== Rattus norvegicus Angiotensin-converting enzyme 2 (Ace2) [Q5EGZ1] ==

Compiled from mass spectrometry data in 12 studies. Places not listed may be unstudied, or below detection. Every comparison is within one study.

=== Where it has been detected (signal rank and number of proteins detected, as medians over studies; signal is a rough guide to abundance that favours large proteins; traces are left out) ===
intestinal fluid	no. 61 of 480 (1 study)
bronchoalveolar lavage fluid	no. 480 of 1100 (1 study)
urine	no. 1100 of 1900 (1 study)
spinal cord	no. 2800 of 6600 (3 studies, 2600 to 3200)
right atrium	no. 3800 of 5700 (1 study)
hippocampus	no. 5000 of 8500 (2 studies, 4000 to 6000)
heart	no. 4600 of 6700 (1 study)
neurointermediate lobe of pituitary	no. 4800 of 7400 (2 studies, 4500 to 5200)